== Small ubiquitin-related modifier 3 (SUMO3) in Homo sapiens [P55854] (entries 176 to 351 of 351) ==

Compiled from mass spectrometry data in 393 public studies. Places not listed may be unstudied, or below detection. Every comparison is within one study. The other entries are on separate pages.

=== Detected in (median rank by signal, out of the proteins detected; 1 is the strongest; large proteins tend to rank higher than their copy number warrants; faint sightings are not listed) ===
• OVCAR-8 cells — #2500 of 6000 (1 study)
• BeWo b30 cells — #2100 of 4000 (1 study)
• myoblasts — #1900 of 3400 (1 study)
• KMS-34 cells — #2300 of 4700 (1 study)
• SKM-1 cells — #2600 of 6000 (1 study)
• U251 cells — #2000 of 3600 (1 study)
• renal proximal tubular epithelial cells (Homo sapiens with BK polyomavirus) — #3000 of 7500 (1 study)
• lung — #3400 of 9800 (2 studies, 2000 to 4800)
• pancreatic cancer cells — #2700 of 6300 (1 study)
• patient-derived glioblastoma cells — #2200 of 4100 (1 study)
• T cells — #2200 of 3900 (2 studies, 1500 to 2800)
• renal proximal tubular epithelial cells — #3000 of 7500 (1 study)
• monocytes — #2200 of 3900 (1 study)
• myoblasts (Homo sapiens with Zika virus) — #2000 of 3300 (1 study)
• head and neck squamous cell carcinoma tumor — #3400 of 9200 (1 study)
• SNU-C5 cells (Homo sapiens with Escherichia coli) — #3400 of 9100 (1 study)
• urothelial cells — #3000 of 7500 (1 study)
• HT-1080 cells — #2500 of 5000 (1 study)
• BT-549 cells — #3000 of 7200 (2 studies, 2400 to 3600)
• U937 cells — #2500 of 4900 (5 studies, 2000 to 3000)
• GSC456 glioblastoma stem cells — #3000 of 7000 (1 study)
• SeAx cells — #2100 of 3500 (1 study)
• trophoblast stem cells — #2400 of 4400 (1 study)
• SW480 and SW620 cells — #2200 of 3700 (1 study)
• A549-ACE2 cells (Homo sapiens with Severe acute respiratory syndrome coronavirus 2) — #2600 of 5200 (1 study)
• A549-ACE2 cells — #2600 of 5100 (1 study)
• pericytes (Homo sapiens with Severe acute respiratory syndrome coronavirus 2) — #3000 of 6500 (1 study)
• urothelial cells (Homo sapiens with BK polyomavirus) — #3200 of 7500 (1 study)
• SNU-C5 cells — #3300 of 8000 (1 study)
• MCF10A cells — #3400 of 8300 (2 studies, 760 to 6100)
• naive T cells — #2800 of 5400 (1 study)
• Tig120 fibroblasts — #2200 of 3500 (1 study)
• THP-1 macrophages (Homo sapiens with Vaccinia virus) — #3300 of 7200 (1 study)
• mesenchymal stem cells — #3400 of 7500 (1 study)
• naive pluripotent stem cells — #2500 of 4300 (1 study)
• MDA-MB-468 cells — #3600 of 8800 (2 studies, 1300 to 6000)
• fibroblasts (Homo sapiens with human cytomegalovirus) — #3200 of 6600 (1 study)
• SQ20B cells — #2200 of 3200 (1 study)
• MCF7 and T47D cells — #3400 of 7400 (1 study)
• CD4+CCR6+ T cells — #2800 of 5000 (1 study)
• LS180 cells — #4100 of 11000 (1 study)
• T47D cells — #3300 of 6900 (1 study)
• left ventricle — #3000 of 5500 (2 studies, 1800 to 4200)
• Calu-3 cells (Homo sapiens with Severe acute respiratory syndrome coronavirus 2) — #3500 of 7400 (2 studies, 1800 to 5100)
• pericytes (Homo sapiens with Human immunodeficiency virus 1 with Severe acute respiratory syndrome coronavirus 2) — #3300 of 6500 (1 study)
• mesangial cells — #3400 of 6800 (1 study)
• A549 cells (Homo sapiens with Human adenovirus C serotype 5) — #3100 of 5600 (1 study)
• CD34+ bone marrow cells — #2700 of 4100 (1 study)
• hESC-derived organoids — #3500 of 7200 (1 study)
• HFFF2 cells (Homo sapiens with Human betaherpesvirus 5) — #3400 of 6800 (1 study)
• ARPE-19 cells — #3800 of 8300 (1 study)
• colon — #2900 of 4600 (4 studies, 1300 to 3500)
• cortical organoids — #3000 of 4800 (1 study)
• SUM159PT cells — #3700 of 7200 (1 study)
• pelvis bone marrow — #3200 of 5500 (1 study)
• Huh7 cells (Homo sapiens with SARS coronavirus) — #3500 of 6500 (1 study)
• proximal tubular epithelial cells — #3500 of 6400 (1 study)
• ovarian tumor — #3800 of 7300 (1 study)
• RCC4 cells — #3600 of 6300 (1 study)
• luminal progenitor cells — #3400 of 5800 (1 study)
• HFFF-TERT fibroblasts (Homo sapiens with human cytomegalovirus) — #3500 of 5800 (1 study)
• 1BR3-hTERT cells — #3900 of 7400 (1 study)
• NT2-D1 cells — #3200 of 4800 (1 study)
• cerebral cortex — #3400 of 5500 (1 study)
• metastatic pancreatic ductal adenocarcinoma tumor — #3800 of 7000 (1 study)
• KG-1a cells — #3600 of 6000 (1 study)
• TEX cells — #3800 of 6800 (1 study)
• fibroblasts — #4000 of 7300 (3 studies, 1400 to 4300)
• fibroblasts (Homo sapiens with Murine respirovirus) — #4000 of 7300 (1 study)
• MEL202 R625G-DEG cells — #4200 of 7900 (1 study)
• Huh7 cells — #4000 of 7400 (5 studies, 1200 to 4500)
• pericytes — #3800 of 6500 (1 study)
• PSN1 cells — #4600 of 8900 (1 study)
• right atrium — #3500 of 5200 (1 study)
• HCT116 cells — #3800 of 6100 (7 studies, 270 to 7100)
• NB1 cells — #4000 of 6700 (1 study)
• astrocytes (Homo sapiens with Human immunodeficiency virus 1 with Severe acute respiratory syndrome coronavirus 2) — #3700 of 5600 (1 study)
• prostate cancer cells — #4900 of 9600 (1 study)
• 22Rv1 cells — #3500 of 5100 (1 study)
• HAP1 cells — #4000 of 6300 (3 studies, 1300 to 4400)
• astrocytes — #3700 of 5600 (1 study)
• astrocytes (Homo sapiens with Severe acute respiratory syndrome coronavirus 2) — #3700 of 5600 (1 study)
• Hep3B2.1-7 cells — #4100 of 6600 (1 study)
• LM2 cells — #4300 of 7400 (1 study)
• iPSC-derived retinal pigment epithelium — #4500 of 7600 (1 study)
• iPS cells — #4400 of 7100 (2 studies, 2200 to 6600)
• OV81.2 cells — #4500 of 7200 (1 study)
• SNU-423 cells — #4300 of 6600 (1 study)
• Caco-2 cells (Homo sapiens with Severe acute respiratory syndrome coronavirus 2) — #4200 of 6300 (2 studies, 3500 to 4900)
• K029A cells — #4200 of 6300 (1 study)
• glioblastoma cells — #4600 of 7200 (1 study)
• Huh7 cells (Homo sapiens with MERS coronavirus) — #4600 of 6900 (1 study)
• KBM-7 cells — #4900 of 7500 (1 study)
• Caco-2 cells — #4800 of 7400 (1 study)
• U2OS cells — #5000 of 7600 (5 studies, 240 to 6000)
• iPSC-derived neuronal cells — #5000 of 7600 (1 study)
• OVCAR-3 cells — #5400 of 8700 (2 studies, 4900 to 5800)
• MD55A3 cells — #5300 of 7700 (1 study)
• SK-MEL-28 cells — #6400 of 11000 (1 study)
• liver endothelial cells — #5800 of 8400 (1 study)
• kidney tubular epithelial cells — #6200 of 9200 (1 study)
• 1321N1 cells — #7400 of 11000 (1 study)

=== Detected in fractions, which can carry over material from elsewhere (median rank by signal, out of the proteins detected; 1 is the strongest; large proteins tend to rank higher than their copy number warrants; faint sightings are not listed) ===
• HEK293 cells, nucleoplasm — #110 of 3400 (1 study)
• UL3 cells, acid-soluble proteins — #49 of 340 (1 study)
• Man-13 embryonic stem cells, culture medium — #240 of 2300 (1 study)
• HS-5 cells, culture medium — #410 of 1900 (1 study)
• HEK293T cells, lysosomes — #540 of 2700 (1 study)
• NCCIT cells, membranes — #600 of 3400 (1 study)
• bone marrow mesenchymal stromal cells, culture medium — #480 of 1900 (1 study)
• liver, RIPA-soluble fraction — #530 of 2200 (1 study)
• 3D bone model, culture medium — #540 of 2300 (1 study)
• fibroblasts, mitochondria-enriched membranes — #650 of 3100 (1 study)
• dental pulp stem cells, culture medium — #650 of 2300 (1 study)
• IMR-90 cells, soluble fraction — #1400 of 7100 (1 study)
• hippocampus, lysis buffer extract — #1200 of 4300 (1 study)
• MDA-MB-231 cells, membranes — #1200 of 4300 (1 study)
• HEK293T cells, microsomes — #1700 of 6400 (1 study)

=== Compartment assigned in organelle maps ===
• nucleus — NCI-H1975 cells, Flp-In 293 cells
• nucleosol — HCC827 cells, MCF7 cells
• cytosol — U2OS cells, HEK293 cells

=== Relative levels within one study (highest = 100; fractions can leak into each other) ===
• thyroid cancer cells 100, haematopoietic and lymphoid cancer cell lines 89, prostate cancer cell lines 81, bone cancer cell lines 74, down to soft tissue cancer cell lines 23
• HCC1143 cells 100, MDA-MB-157 cells 87, MCF7 cells 56, BT-20 cells 55, down to CAL-51 cells 32
• RPMI-8402 cells 100, DND-41 cells 93, P12-ICHIKAWA cells 87, MHH-CALL-2 cells 83, down to MN-60 cells 36
• COR-L24 cells 100, TT cells 97, SU.86.86 cells 38, KYSE-270 cells 24
• stromal vascular fraction 100, white adipose tissue 57, adipocytes 22
• PH5CM-LTb1 cells 100, PH5CH-LTm cells 74, Hep3B cells 65, SNU-387 cells 65, down to PLC/PRF/5 cells 25
• fractions of HEK293T cells: whole 100, microsomes 63, REEP5-positive ER membrane vesicles 47
• fractions of MDA-MB-231 cells: large extracellular vesicles 100, blebbisomes 61, motile vesicles 37, small extracellular vesicles 30

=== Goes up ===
• human A673 Ewing sarcoma cells; 3D culture vs 2D adherent culture, control shGFP cells: 1.3-fold (n=3)
• formalin-fixed paraffin-embedded liver tissue from patients with hepatocellular carcinoma; lymphocyte-rich hepatocellular carcinoma vs adjacent normal tissue: 1.7-fold (n=13)
• human PC3 prostate cancer cells vs human RWPE-1 benign prostate epithelial cells; PC3 prostate cancer cells vs benign RWPE-1 cells, both in MEM: 2.1-fold (n=3)
• human RD embryonal rhabdomyosarcoma cells; STAU1 knockdown vs control: 1.5-fold (n=3)

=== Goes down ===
• primary B cells isolated from human peripheral blood and cultured; EBV infection (4 days) vs uninfected: 2.1-fold (n=3)
• primary B cells isolated from human peripheral blood and cultured; EBV infection (7 days) vs uninfected: 1.8-fold (n=3)
• primary B cells isolated from human peripheral blood and cultured; EBV infection (14 days) vs uninfected: 2-fold (n=3)
• primary B cells isolated from human peripheral blood and cultured; EBV infection (28 days) vs uninfected: 1.9-fold (n=3)
• adipocytes differentiated in culture from stromal vascular fraction cells of human subcutaneous adipose tissue; rosiglitazone vs solvent control: 1.7-fold (n=7)
• human DU145 prostate cancer cells; menadione vs untreated: 2-fold (n=4)
• human HCT116 colorectal cancer cells; BRG1 knockout after 8 months vs early time point: 1.6-fold (n=2)
• human HEK293T cells; MG132 vs DMSO in cysteine-free medium: 2.3-fold (n=4)
• human HT29 colorectal cancer cells; PHD2 and GSTP1 double knockout vs control: 1.5-fold (n=3)
• human Huh7 hepatoma cells; MERS-CoV infection (24 h) vs mock: 1.5-fold (n=3)
• proliferative early-passage human IMR90 lung fibroblasts; serum starvation (0.01% FBS, 1 day) vs complete medium: 1.6-fold (n=3)
• human hiPSC-derived Ngn2-induced neurons vs human hiPSCs; Ngn2-induced neurons (18 days) vs hiPSCs: 2.3-fold (n=2)
• day-12 induced neurons derived from human H9 embryonic stem cells; FAM134A/B/C triple knockout vs wild type: 1.5-fold (n=3)
• day-12 induced neurons derived from human H9 embryonic stem cells; FAM134A/B/C, TEX264 and CCPG1 quintuple knockout vs wild type: 1.4-fold (n=3)
• day-12 induced neurons derived from human H9 embryonic stem cells; ATG12 knockout vs wild type: 1.8-fold (n=3)
• day-12 induced neurons derived from human H9 embryonic stem cells; Torin vs untreated, in quintuple ER-phagy receptor knockout: 1.4-fold (n=3)
• human induced pluripotent stem cells 201B7 vs human dermal fibroblasts HDF1388 in culture; iPSC 201B7 vs parental dermal fibroblasts: 2.1-fold (n=3)
• human LNCaP cells; compound T (48 h) vs DMSO: 2.2-fold (n=3)
• human MCF7 breast cancer cells; co-culture with MDA-MB-231 cells (24 h, Transwell) vs culture alone: 1.4-fold (n=3)
• human MCF-7 breast cancer cells; FGF2 (24 h) vs control: 1.6-fold (n=3)
• human MCF-7 breast cancer cells FACS-sorted from 3D spheroids; co-culture with neural progenitor cells vs spheroids alone: 1.7-fold (n=4)
• primary human myotubes differentiated in culture from skeletal muscle myoblasts in serum-free medium; day 10 vs day 1 of differentiation, without IGF1: 1.6-fold (n=4)
• primary human myotubes differentiated in culture from skeletal muscle myoblasts in serum-free medium; day 10 vs day 1 of differentiation, with IGF1: 3-fold (n=4)
• human NCI-H660 cells; compound T (48 h) vs DMSO: 2.8-fold (n=3)
• human PANC-1 pancreatic carcinoma cells; vvDD-IL2 vaccinia virus infection vs mock: 1.4-fold (n=4)
• human ReNcell neural stem cells differentiated into neurons; day 18 vs day 0 of neuronal induction, 2D culture: 1.7-fold (n=2)
• human ReNcell neural stem cells differentiated into neurons; day 8 vs day 0 of neuronal induction, 3D culture: 1.8-fold (n=2)
• human ReNcell neural stem cells differentiated into neurons; day 18 vs day 0 of neuronal induction, 3D culture: 2.5-fold (n=2)
• human SH-SY5Y neuroblastoma cells; retinoic acid in 10% FBS for 6 days vs undifferentiated: 1.5-fold (n=3)
• human SH-SY5Y neuroblastoma cells; differentiation for 10 days vs undifferentiated, wild type: 2-fold (n=3)

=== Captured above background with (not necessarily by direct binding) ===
• anti-HA pull-downs from formaldehyde-crosslinked human HAP1 cells; SRBD1-HA pull-down vs parental cells without HA tag: quantified only in SRBD1-HA bait (n=4)
• RIME pull-downs from human MCF-7 cells; TRIM24 pull-down vs IgG: quantified only in MCF-7 TRIM24 (n=4)
• Ni-NTA pull-downs of RAD18-TULIP2 ubiquitin conjugates from human RPE1 TP53-knockout cells; wild-type RAD18-TULIP2 vs DeltaGG RAD18-TULIP2, in BRCA1 knockout cells, after UV: 6.4-fold (n=4)
• immunoprecipitates from human U2OS cells; anti-SUMO2/3 IP vs control IgG IP, in wild-type cells: 1800-fold (n=3)
• immunoprecipitates from human U2OS cells; anti-SUMO2/3 IP vs control IgG IP, in SENP3 knockout cells: 180-fold (n=3)

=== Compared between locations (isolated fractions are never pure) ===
• Homo sapiens; primary adipocytes vs stromal vascular fraction: 3.9-fold lower (n=7)
• Homo sapiens culture medium; CAF secretome vs colorectal cancer cell secretome: 1.5-fold lower (n=9)
• Homo sapiens CD4+ T cells; nucleus vs cytosol, resting cells: 1.8-fold higher (n=3)
• human HEK293T cells expressing cleavable epitope-tagged REEP5; microsomes vs cell lysate: 1.7-fold lower (n=3)
• Homo sapiens; HepG2 cells vs PH5CH hepatocytes: 2.1-fold lower (n=3)
• Homo sapiens; whole adipose tissue vs stromal vascular fraction: 1.5-fold lower (n=7)

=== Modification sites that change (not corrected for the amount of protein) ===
• K11 ubiquitination (GlyGly-Lys) (P55854): human A549-ACE2 cells; SARS-CoV-2 infection (24 h) vs mock: 3.3-fold higher (n=4)
• K11 acetylation (P55854): human HAP1 cells; MS-275 (3 µM, 24 h) vs untreated: 1.5-fold lower (n=3)
• S27 phosphorylation (P55854): human pancreatic ductal adenocarcinoma cells; copanlisib (24 h) vs vehicle control (24 h): 2-fold higher (n=3)